== dom, Helicase domino, Drosophila melanogaster ==

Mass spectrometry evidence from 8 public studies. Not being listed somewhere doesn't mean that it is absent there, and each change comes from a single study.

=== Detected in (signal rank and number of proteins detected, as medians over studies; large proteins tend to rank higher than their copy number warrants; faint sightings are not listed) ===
S2R+ cells — rank 1600 of 4200 (1 study)
prepupa — rank 4000 of 6900 (1 study)

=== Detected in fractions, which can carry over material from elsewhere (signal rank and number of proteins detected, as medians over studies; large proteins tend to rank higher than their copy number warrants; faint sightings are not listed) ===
embryo, nuclear matrix — rank 210 of 1300 (1 study)
Kc167 cells, nucleus — rank 470 of 3600 (1 study)
embryo, nucleus — rank 880 of 3600 (1 study)

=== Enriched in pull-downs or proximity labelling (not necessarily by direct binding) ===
anti-FLAG pull-downs from Drosophila melanogaster ovaries | H2A.Z-FlagHA pull-down vs control pull-down | quantified only in H2A.Z bait (n=3)
immunoprecipitates from Drosophila melanogaster S2 cells | anti-RPII215 IP vs control IgG IP, untreated cells | 7.9-fold (n=6)
immunoprecipitates from Drosophila melanogaster S2 cells | anti-RPII215 IP from UV-irradiated cells vs control IgG IP | 8-fold (n=6)
nuclear extracts of Drosophila S2 cells | hangover-GFP anti-GFP IP vs untagged control anti-GFP IP | quantified only in hangover-GFP IP (n=3)